# TG 18:1_20:4_20:3

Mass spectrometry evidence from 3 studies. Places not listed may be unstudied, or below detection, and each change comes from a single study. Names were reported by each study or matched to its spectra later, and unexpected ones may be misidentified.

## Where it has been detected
* blood plasma (Homo sapiens) [2 studies]
* lung (Mus musculus) [1 study]
* lung (Mus musculus with Mycobacterium tuberculosis) [1 study]